## Rattus norvegicus Dehydrogenase/reductase SDR family member 11 (Dhrs11)

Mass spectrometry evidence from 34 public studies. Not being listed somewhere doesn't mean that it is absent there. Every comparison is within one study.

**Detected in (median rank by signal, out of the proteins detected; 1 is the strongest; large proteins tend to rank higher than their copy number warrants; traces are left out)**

* blood [rank 250 of 1400 (1 study)]
* cerebrospinal fluid [rank 240 of 990 (1 study)]
* right ventricle [rank 1300 of 5300 (1 study)]
* left ventricle [rank 1300 of 5400 (1 study)]
* submandibular gland [rank 1300 of 4700 (1 study)]
* right atrium [rank 1500 of 5700 (1 study)]
* heart left ventricle [rank 1200 of 3300 (4 studies, 640 to 1600)]
* heart [rank 1400 of 4400 (7 studies, 960 to 2200)]
* left atrium [rank 1600 of 5600 (1 study)]
* spinal cord [rank 1800 of 6700 (2 studies, 1200 to 2400)]
* primitive heart tube [rank 2000 of 7100 (1 study)]
* colon [rank 1200 of 1800 (1 study)]
* heart primordium [rank 2600 of 7200 (1 study)]
* lung [rank 2800 of 7600 (2 studies, 2400 to 3200)]
* kidney [rank 3200 of 7300 (3 studies, 2700 to 3300)]
* kidney tubules [rank 2900 of 5900 (1 study)]
* liver [rank 2800 of 4300 (4 studies, 2200 to 3700)]
* cardiomyocytes [rank 3300 of 5500 (1 study)]
* neurointermediate lobe of pituitary [rank 3900 of 7300 (2 studies, 3300 to 4400)]
* NR8383 cells [rank 3500 of 6000 (1 study)]
* glomerulus [rank 3800 of 6200 (1 study)]
* testis [rank 3700 of 5600 (1 study)]
* hippocampus [rank 5200 of 8500 (2 studies, 4900 to 5400)]

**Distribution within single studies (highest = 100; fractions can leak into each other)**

* microvascular fragment spheroids 100

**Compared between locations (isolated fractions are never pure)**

* femoral bone tissue of rats; defect callus with scaffold vs contralateral bone, diabetic rats, 21 days: 1.7-fold lower (n=4)
* Rattus norvegicus; testis vs kidney: 1.7-fold lower (n=4)